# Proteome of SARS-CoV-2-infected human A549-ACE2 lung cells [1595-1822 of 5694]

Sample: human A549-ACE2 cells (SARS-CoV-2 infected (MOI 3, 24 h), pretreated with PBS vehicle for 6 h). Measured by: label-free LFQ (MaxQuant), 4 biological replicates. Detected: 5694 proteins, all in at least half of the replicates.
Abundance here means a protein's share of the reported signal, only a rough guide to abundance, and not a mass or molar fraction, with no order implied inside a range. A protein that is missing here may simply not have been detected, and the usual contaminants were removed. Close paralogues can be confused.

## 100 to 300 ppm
AASDHPPT (L-aminoadipate-semialdehyde dehydrogenase-phosphopantetheinyl transferase); AKAP11 (A-kinase anchor protein 11); BAX (Apoptosis regulator BAX); CUTA (Protein CutA); ESYT2 (Extended synaptotagmin-2); HPCAL1 (Hippocalcin-like protein 1); INA (Alpha-internexin); ITM2B (Integral membrane protein 2B); KPNA3 (Importin subunit alpha-4); MTDH (Protein LYRIC); NCAPG (Condensin complex subunit 3); NDUFA12 (NADH dehydrogenase [ubiquinone] 1 alpha subcomplex subunit 12); NPC1 (NPC intracellular cholesterol transporter 1); NUP35 (Nucleoporin NUP35); PFDN5 (Prefoldin subunit 5); PRKAR1A (cAMP-dependent protein kinase type I-alpha regulatory subunit); PTBP3 (Polypyrimidine tract-binding protein 3); RBM10 (RNA-binding protein 10); SAMM50 (Sorting and assembly machinery component 50 homolog); SNAP29 (Synaptosomal-associated protein 29); SRSF11 (Serine/arginine-rich splicing factor 11); TMEM214 (Transmembrane protein 214); TOMM5 (Mitochondrial import receptor subunit TOM5 homolog); TPM2 (Tropomyosin beta chain).

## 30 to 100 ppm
3a (ORF3a protein) from Severe acute respiratory syndrome coronavirus 2; AAGAB (Alpha- and gamma-adaptin-binding protein p34); ABHD10 (Palmitoyl-protein thioesterase ABHD10, mitochondrial); ABI1 (Abl interactor 1); ADISSP (Adipose-secreted signaling protein); AGK (Acylglycerol kinase, mitochondrial); AK3 (GTP:AMP phosphotransferase AK3, mitochondrial); AP3D1 (AP-3 complex subunit delta-1); ARPC1A (Actin-related protein 2/3 complex subunit 1A); ATP5MF (ATP synthase F(0) complex subunit f, mitochondrial); ATP5PF (ATP synthase peripheral stalk subunit F6, mitochondrial); BAIAP2L1 (BAR/IMD domain-containing adapter protein 2-like 1); BIN1 (Myc box-dependent-interacting protein 1); BLMH (Bleomycin hydrolase); BPTF (Nucleosome-remodeling factor subunit BPTF); BRD4 (Bromodomain-containing protein 4); BZW2 (eIF5-mimic protein 1); CALCOCO2 (Calcium-binding and coiled-coil domain-containing protein 2).
CAMK2D (Calcium/calmodulin-dependent protein kinase type II subunit delta); CAP2 (Adenylyl cyclase-associated protein 2); CAT (Catalase); CBX1 (Chromobox protein homolog 1); CDC5L (Cell division cycle 5-like protein); CFL2 (Cofilin-2); CHTOP (Chromatin target of PRMT1 protein); CIAO2B (Cytosolic iron-sulfur assembly component 2B); CIT (Citron Rho-interacting kinase); CLIP1 (CAP-Gly domain-containing linker protein 1); CLTB (Clathrin light chain B); CLU (Clusterin); CNN2 (Calponin-2); CNN3 (Calponin-3); COASY (Bifunctional coenzyme A synthase); COLGALT1 (Procollagen galactosyltransferase 1); COPS2 (COP9 signalosome complex subunit 2); CREBBP (CREB-binding protein).
CRIP2 (Cysteine-rich protein 2); CYB5R4 (Cytochrome b5 reductase 4); CYP4F11 (Cytochrome P450 4F11); DAD1 (Dolichyl-diphosphooligosaccharide--protein glycosyltransferase subunit DAD1); DCBLD1 (Discoidin, CUB and LCCL domain-containing protein 1); DDX23 (Probable ATP-dependent RNA helicase DDX23); DIAPH1 (Protein diaphanous homolog 1); DNM2 (Dynamin-2); DSP (Desmoplakin); DYNLT3 (Dynein light chain Tctex-type 3); EDEM3 (ER degradation-enhancing alpha-mannosidase-like protein 3); EIF4A2 (Eukaryotic initiation factor 4A-II); ENAH (Protein enabled homolog); ENOPH1 (Enolase-phosphatase E1); ENY2 (Transcription and mRNA export factor ENY2); EPS8L2 (Epidermal growth factor receptor kinase substrate 8-like protein 2); FADS1 (Acyl-CoA (8-3)-desaturase); FKBP10 (Peptidyl-prolyl cis-trans isomerase FKBP10).
FLII (Protein flightless-1 homolog); FN1 (Fibronectin); FTSJ3 (pre-rRNA 2'-O-ribose RNA methyltransferase FTSJ3); GABARAPL1 (Gamma-aminobutyric acid receptor-associated protein-like 1); GFM1 (Elongation factor G, mitochondrial); GLRX5 (Glutaredoxin-related protein 5, mitochondrial); GOLGA4 (Golgin subfamily A member 4); GRWD1 (Glutamate-rich WD repeat-containing protein 1); GSN (Gelsolin); HACD2 (Very-long-chain (3R)-3-hydroxyacyl-CoA dehydratase 2); HAGH (Hydroxyacylglutathione hydrolase, mitochondrial); HDAC2 (Histone deacetylase 2); HEATR1 (HEAT repeat-containing protein 1); HGS (Hepatocyte growth factor-regulated tyrosine kinase substrate); HMGN1 (Non-histone chromosomal protein HMG-14); HSDL2 (Hydroxysteroid dehydrogenase-like protein 2); HSPBP1 (Hsp70-binding protein 1); IPO9 (Importin-9).
ISG20L2 (Interferon-stimulated 20 kDa exonuclease-like 2); ITGAV (Integrin alpha-V); KDELR1 (ER lumen protein-retaining receptor 1); LAMTOR3 (Ragulator complex protein LAMTOR3); LITAF (Lipopolysaccharide-induced tumor necrosis factor-alpha factor); LLGL1 (Lethal(2) giant larvae protein homolog 1); LSG1 (Large subunit GTPase 1 homolog); LYPLA2 (Acyl-protein thioesterase 2); MACROH2A2 (Core histone macro-H2A.2); MAP2K1 (Dual specificity mitogen-activated protein kinase kinase 1); MAP7 (Ensconsin); MBNL1 (Muscleblind-like protein 1); METTL1 (tRNA (guanine-N(7)-)-methyltransferase); MRPL19 (Large ribosomal subunit protein bL19m); MRPL37 (Large ribosomal subunit protein mL37); MRPL39 (Large ribosomal subunit protein mL39); MRPL4 (Large ribosomal subunit protein uL4m); MRPL46 (Large ribosomal subunit protein mL46).
MRPS11 (Small ribosomal subunit protein uS11m); MRPS30 (Large ribosomal subunit protein mL65); MTUS1 (Microtubule-associated tumor suppressor 1); MTX2 (Metaxin-2); MYCBP (c-Myc-binding protein); MYLK (Myosin light chain kinase, smooth muscle); MYO5A (Unconventional myosin-Va); NCAPD2 (Condensin complex subunit 1); NCAPH (Condensin complex subunit 2); NCEH1 (Neutral cholesterol ester hydrolase 1); NCOA4 (Nuclear receptor coactivator 4); NDFIP1 (NEDD4 family-interacting protein 1); NFU1 (NFU1 iron-sulfur cluster scaffold homolog, mitochondrial); NIP7 (60S ribosome subunit biogenesis protein NIP7 homolog); NOP53 (Ribosome biogenesis protein NOP53); NPC2 (NPC intracellular cholesterol transporter 2); NRDC (Nardilysin); NRP1 (Neuropilin-1).
NUCKS1 (Nuclear ubiquitous casein and cyclin-dependent kinase substrate 1); NUP214 (Nuclear pore complex protein Nup214); NUP43 (Nucleoporin Nup43); OCIAD1 (OCIA domain-containing protein 1); OGT (UDP-N-acetylglucosamine--peptide N-acetylglucosaminyltransferase 110 kDa subunit); OXA1L (Mitochondrial inner membrane protein OXA1L); PALLD (Palladin); PDCD10 (Programmed cell death protein 10); PFKL (ATP-dependent 6-phosphofructokinase, liver type); PGAM5 (Serine/threonine-protein phosphatase PGAM5, mitochondrial); PGM3 (Phosphoacetylglucosamine mutase); PICALM (Phosphatidylinositol-binding clathrin assembly protein); PITPNB (Phosphatidylinositol transfer protein beta isoform); PLS1 (Plastin-1); PMPCA (Mitochondrial-processing peptidase subunit alpha); POLDIP2 (Polymerase delta-interacting protein 2); POLR1G (DNA-directed RNA polymerase I subunit RPA34); PPID (Peptidyl-prolyl cis-trans isomerase D).
PREP (Prolyl endopeptidase); PRKACA (cAMP-dependent protein kinase catalytic subunit alpha); PRRC2C (Protein PRRC2C); PSME4 (Proteasome activator complex subunit 4); PTPN11 (Tyrosine-protein phosphatase non-receptor type 11); PTRH2 (Peptidyl-tRNA hydrolase 2, mitochondrial); PUM3 (Pumilio homolog 3); PWP1 (Periodic tryptophan protein 1 homolog); PYM1 (Partner of Y14 and mago); RAB32 (Ras-related protein Rab-32); RAB8A (Ras-related protein Rab-8A); RACGAP1 (Rac GTPase-activating protein 1); RAE1 (mRNA export factor RAE1); RBM12 (RNA-binding protein 12); RCC2 (Protein RCC2); RER1 (Protein RER1); RNF213 (E3 ubiquitin-protein ligase RNF213); RNPS1 (RNA-binding protein with serine-rich domain 1).
ROCK2 (Rho-associated protein kinase 2); RPF2 (Ribosome production factor 2 homolog); RPS6KA3 (Ribosomal protein S6 kinase alpha-3); RTF2 (Replication termination factor 2); SCAMP1 (Secretory carrier-associated membrane protein 1); SCRIB (Protein scribble homolog); SDC1 (Syndecan-1); SEC23B (Protein transport protein Sec23B); SEPHS1 (Selenide, water dikinase 1); SERPINE1 (Plasminogen activator inhibitor 1); SF3B6 (Splicing factor 3B subunit 6); SH3KBP1 (SH3 domain-containing kinase-binding protein 1); SLC2A3/SLC2A14 (Solute carrier family 2, facilitated glucose transporter member 3); SLC2A6 (Solute carrier family 2, facilitated glucose transporter member 6); SLC30A1 (Proton-coupled zinc antiporter SLC30A1); SLC4A2 (Anion exchange protein 2); SMARCA5 (SWI/SNF-related matrix-associated actin-dependent regulator of chromatin subfamily A member 5); SMARCC2 (SWI/SNF complex subunit SMARCC2).
SMC4 (Structural maintenance of chromosomes protein 4); SMYD5 (Protein-lysine N-trimethyltransferase SMYD5); SNX2 (Sorting nexin-2); SOAT1 (Sterol O-acyltransferase 1); SPCS1 (Signal peptidase complex subunit 1); SRM (Spermidine synthase); SRP68 (Signal recognition particle subunit SRP68); STAU1 (Double-stranded RNA-binding protein Staufen homolog 1); SUCLA2 (Succinate--CoA ligase [ADP-forming] subunit beta, mitochondrial); SYAP1 (Synapse-associated protein 1); TBCD (Tubulin-specific chaperone D); TBL2 (Transducin beta-like protein 2); TESC (Calcineurin B homologous protein 3); TIAL1 (Nucleolysin TIAR); TIMM13 (Mitochondrial import inner membrane translocase subunit Tim13); TIMM44 (Mitochondrial import inner membrane translocase subunit TIM44); TMEM11 (Transmembrane protein 11, mitochondrial); TNPO3 (Transportin-3).
TOMM22 (Mitochondrial import receptor subunit TOM22 homolog); TOR1AIP1 (Torsin-1A-interacting protein 1); TOR1AIP2 (Torsin-1A-interacting protein 2); TSPAN3 (Tetraspanin-3); UBE2S (Ubiquitin-conjugating enzyme E2 S); UBE2Z (Ubiquitin-conjugating enzyme E2 Z); UBXN1 (UBX domain-containing protein 1); UCHL5 (Ubiquitin carboxyl-terminal hydrolase isozyme L5); UFD1 (Ubiquitin recognition factor in ER-associated degradation protein 1); UFM1 (Ubiquitin-fold modifier 1); UGGT1 (UDP-glucose:glycoprotein glucosyltransferase 1); UNC45A (Protein unc-45 homolog A); UROD (Uroporphyrinogen decarboxylase); USP7 (Ubiquitin carboxyl-terminal hydrolase 7); VPS28 (Vacuolar protein sorting-associated protein 28 homolog); WBP2 (WW domain-binding protein 2); WDHD1 (WD repeat and HMG-box DNA-binding protein 1); WDR5 (WD repeat-containing protein 5).
XPO7 (Exportin-7); YARS2 (Tyrosine--tRNA ligase, mitochondrial); YIPF5 (Protein YIPF5); YTHDF3 (YTH domain-containing family protein 3); ZMPSTE24 (CAAX prenyl protease 1 homolog); ZNF512B (Zinc finger protein 512B).